## Drosophila melanogaster DUF753 domain-containing protein (Dmel\CG13492)

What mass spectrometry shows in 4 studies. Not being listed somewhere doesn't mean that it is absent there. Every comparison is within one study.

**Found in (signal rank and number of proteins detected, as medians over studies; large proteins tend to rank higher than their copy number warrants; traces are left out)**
  midgut — no. 210 of 1900 (2 studies, 13 to 400)

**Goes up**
  Lsp2 knockdown vs control, in Drosophila melanogaster prepupae: 1.7x (n=6)

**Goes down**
  P. entomophila infection (6 h) vs uninfected, in dissected guts of adult male Drosophila melanogaster: 3.2x (n=5)
  P. entomophila infection (16 h) vs uninfected, in dissected guts of adult male Drosophila melanogaster: 5.2x (n=5)
  P. entomophila infection (16 h) vs uninfected, in dissected guts of adult female Drosophila melanogaster: 7.8x (n=5)
  0 h RPF vs -4 h RPF, in midguts of w1118 Drosophila melanogaster animals: 1.6x (n=4)